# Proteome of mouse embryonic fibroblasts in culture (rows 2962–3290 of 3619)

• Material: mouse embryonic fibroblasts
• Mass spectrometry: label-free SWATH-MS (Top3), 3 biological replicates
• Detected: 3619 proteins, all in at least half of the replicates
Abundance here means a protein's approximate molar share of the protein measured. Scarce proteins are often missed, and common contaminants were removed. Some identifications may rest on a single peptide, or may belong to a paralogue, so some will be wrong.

Hook1: 27 ppm; Isoc2a: 27 ppm; Muc13: 27 ppm; Ppp1r12b: 27 ppm; Vnn1: 27 ppm; Micos10: 27 ppm; Arl6ip1: 27 ppm; Bid: 27 ppm; Dnajc19: 27 ppm; Rcor1: 27 ppm; Skt: 27 ppm; Cc2d1a: 27 ppm; Trir: 27 ppm; Sult1d1: 27 ppm; Rhot1: 27 ppm; Nptn: 27 ppm; Stk24: 27 ppm.
Slc7a9: 27 ppm; Abhd11: 27 ppm; Abr: 27 ppm; Gtf2f2: 26 ppm; Exoc3: 26 ppm; St3gal4: 26 ppm; Cdh2: 26 ppm; Ppp3r1: 26 ppm; Dmap1: 26 ppm; Cr1l: 26 ppm; Nop14: 26 ppm; Erg28: 26 ppm; Txn2: 26 ppm; Tmigd1: 26 ppm; Ttc38: 26 ppm; Yars2: 26 ppm; Ank3: 26 ppm.
Bcam: 26 ppm; Uhrf1: 26 ppm; Phactr4: 26 ppm; L2hgdh: 26 ppm; Arhgef16: 26 ppm; Plin4: 26 ppm; Ptpn2: 26 ppm; Use1: 26 ppm; Iqgap2: 26 ppm; Asah2: 26 ppm; Ahcyl2: 26 ppm; Nqo2: 26 ppm; Dctn6: 26 ppm; Glmp: 26 ppm; Pglyrp1: 26 ppm; Endod1: 26 ppm; Cox7a1: 26 ppm.
Galnt2: 26 ppm; Atp2b4: 26 ppm; Wbp4: 26 ppm; Acot1: 26 ppm; Ccdc86: 26 ppm; Thoc1: 26 ppm; Pelo: 26 ppm; Scaf8: 26 ppm; Nceh1: 26 ppm; Nme3: 25 ppm; Nelfa: 25 ppm; Babam1: 25 ppm; Ddx24: 25 ppm; Qtrt2: 25 ppm; Cdk9: 25 ppm; Mrpl45: 25 ppm; Spink4: 25 ppm.
Gyg1: 25 ppm; Naa20: 25 ppm; Rai14: 25 ppm; Chd7: 25 ppm; H2-K1: 25 ppm; Snf8: 25 ppm; Armc1: 25 ppm; Reg3g: 25 ppm; Prrc2a: 25 ppm; Cdk5: 25 ppm; Hsd17b2: 25 ppm; Galm: 25 ppm; Fxr2: 25 ppm; Taok3: 25 ppm; Rnf181: 25 ppm; Mga: 25 ppm; Scyl2: 25 ppm.
Gsk3a: 25 ppm; Pcyox1l: 25 ppm; Ints11: 25 ppm; Ube2h: 25 ppm; Aff1: 25 ppm; Oxa1l: 25 ppm; Vps37c: 24 ppm; Dennd10: 24 ppm; Mboat7: 24 ppm; Maged1: 24 ppm; Prcp: 24 ppm; Smim24: 24 ppm; Mrps21: 24 ppm; Zbtb8os: 24 ppm; Retreg3: 24 ppm; Gtf2f1: 24 ppm; Gopc: 24 ppm.
Mfn1: 24 ppm; Dhx36: 24 ppm; Coq7: 24 ppm; Adam9: 24 ppm; Ciao2a: 24 ppm; Ctsh: 24 ppm; Akt1s1: 23 ppm; Ndrg2: 23 ppm; Mme: 23 ppm; Atg7: 23 ppm; Tiprl: 23 ppm; Ndufv3: 23 ppm; Ikbkg: 23 ppm; Cyp2j6: 23 ppm; Zc3h11a: 23 ppm; Ogn: 23 ppm; Mettl13: 23 ppm.
Aoc3: 23 ppm; Stk38: 23 ppm; Klk1: 23 ppm; Clip1: 23 ppm; Afg3l1: 23 ppm; Lsr: 23 ppm; Cir1: 23 ppm; Stx8: 23 ppm; Coa6: 23 ppm; Zcchc8: 23 ppm; Lyz1: 23 ppm; Gga1: 23 ppm; Sdf2: 23 ppm; Gpx4: 23 ppm; Ifi35: 23 ppm; Eefsec: 23 ppm; Tsc22d1: 23 ppm.
Ano10: 22 ppm; Ado: 22 ppm; Abcd1: 22 ppm; Xylb: 22 ppm; Ckap2: 22 ppm; Lipe: 22 ppm; Ptgfrn: 22 ppm; Sec11c: 22 ppm; Ccdc6: 22 ppm; Septin8: 22 ppm; Tmem41b: 22 ppm; Mrpl20: 22 ppm; Fam3d: 22 ppm; Gipc2: 22 ppm; Mrgbp: 22 ppm; Lgals6: 22 ppm; Ppp2r5e: 22 ppm.
Cdk5rap3: 22 ppm; Bckdha: 22 ppm; Rbbp9: 22 ppm; Mrpl14: 22 ppm; Efnb1: 22 ppm; Tmem259: 22 ppm; Ralb: 22 ppm; Dars2: 21 ppm; Lsm14a: 21 ppm; Uqcc1: 21 ppm; Alg2: 21 ppm; Pard6b: 21 ppm; Dcaf7: 21 ppm; Gla: 21 ppm; Sigmar1: 21 ppm; Vac14: 21 ppm; Zbtb7a: 21 ppm.
Actn2: 21 ppm; Dimt1: 21 ppm; Tmed4: 21 ppm; Gcg: 21 ppm; Aga: 21 ppm; Rars2: 21 ppm; Pomp: 21 ppm; Rbp2: 21 ppm; Tjp3: 21 ppm; Fat3: 20 ppm; Stk39: 20 ppm; Dnaaf5: 20 ppm; Gstz1: 20 ppm; Nhsl1: 20 ppm; Exosc10: 20 ppm; Cit: 20 ppm; Dnah5: 20 ppm.
Col15a1: 20 ppm; Ube2v2: 20 ppm; Hexim1: 20 ppm; Myo7a: 20 ppm; Apoc3: 20 ppm; Rbm7: 20 ppm; Ccdc93: 20 ppm; Mrps24: 20 ppm; Washc4: 20 ppm; Sdk1: 20 ppm; Lama2: 20 ppm; Hagh: 20 ppm; Abhd3: 19 ppm; Eif2b2: 19 ppm; Slc35a2: 19 ppm; Mrpl3: 19 ppm; Esrp2: 19 ppm.
Niban1: 19 ppm; Aup1: 19 ppm; Gpx3: 19 ppm; Ahsg: 19 ppm; Ppp3cb: 19 ppm; Adgre5: 19 ppm; Serpinb5: 19 ppm; Cystm1: 19 ppm; Ghrl: 19 ppm; Cox15: 19 ppm; Vars2: 19 ppm; Cav2: 19 ppm; Coq6: 19 ppm; Spg7: 19 ppm; Cox16: 19 ppm; Cox20: 19 ppm; Hsd11b2: 19 ppm.
Mptx1: 19 ppm; Eci2: 19 ppm; Gstt2: 19 ppm; Ythdf2: 19 ppm; Afg1l: 19 ppm; Tp53rkb: 19 ppm; Adh1: 19 ppm; L1cam: 19 ppm; Vps35l: 19 ppm; Mtus1: 19 ppm; Irf2bp1: 19 ppm; Naa40: 18 ppm; Sult1c2: 18 ppm; Atp1a2: 18 ppm; Akr1e2: 18 ppm; Cenpp: 18 ppm; Mrtfb: 18 ppm.
Rbm26: 18 ppm; Cib1: 18 ppm; Fmo4: 18 ppm; Tmem45b: 18 ppm; Camk1: 18 ppm; Hnf4g: 18 ppm; Fam241b: 18 ppm; Mrpl27: 18 ppm; Tmem205: 18 ppm; Mrpl10: 18 ppm; Ocln: 18 ppm; Eipr1: 18 ppm; Oard1: 18 ppm; Maip1: 18 ppm; Ccs: 18 ppm; Ipo8: 18 ppm; H2ac21: 18 ppm.
Ace: 18 ppm; Amfr: 18 ppm; Epn1: 18 ppm; Fundc2: 18 ppm; Khk: 18 ppm; Ppil3: 18 ppm; Pld1: 18 ppm; Ppp1r8: 18 ppm; Zw10: 18 ppm; Sdr39u1: 18 ppm; Exosc3: 17 ppm; Pawr: 17 ppm; Pcsk9: 17 ppm; Vtn: 17 ppm; H2ax: 17 ppm; Thyn1: 17 ppm; Spint2: 17 ppm.
Wdr75: 17 ppm; Nfyc: 17 ppm; Brcc3: 17 ppm; Apoe: 17 ppm; Ric8a: 17 ppm; Clpb: 17 ppm; Nagk: 17 ppm; Bcl2l13: 17 ppm; Hax1: 17 ppm; Tmem236: 17 ppm; Ctps2: 17 ppm; Prrc2b: 17 ppm; Yipf4: 17 ppm; Zwint: 17 ppm; Filip1: 17 ppm; Vwa1: 17 ppm; Nit1: 17 ppm.
Nhsl3: 17 ppm; Fcho2: 17 ppm; Chmp6: 17 ppm; Prss23: 17 ppm; Slc1a4: 17 ppm; Fam151a: 17 ppm; Riox1: 17 ppm; Hsd3b3: 17 ppm; Dcxr: 17 ppm; Tigar: 17 ppm; Q9D7E4 (UPF0449 protein C19orf25 homolog): 17 ppm; Tm9sf1: 17 ppm; Acox3: 16 ppm; Dlgap5: 16 ppm; Hnf4a: 16 ppm; Imp4: 16 ppm; Pex11b: 16 ppm.
Atp6v0a2: 16 ppm; Ddc: 16 ppm; Ndufaf7: 16 ppm; Mcat: 16 ppm; Hpf1: 16 ppm; Pnliprp2: 16 ppm; Rnase4: 16 ppm; Rap2b: 16 ppm; Chchd7: 16 ppm; Snapin: 16 ppm; Retsat: 16 ppm; Wdr11: 16 ppm; Git1: 16 ppm; Cul2: 16 ppm; Kras: 16 ppm; Amdhd2: 16 ppm; Gtf2a1: 16 ppm.
Ppip5k2: 16 ppm; Pkp1: 16 ppm; Pofut1: 16 ppm; Trabd: 16 ppm; Cpq: 16 ppm; Nat2: 16 ppm.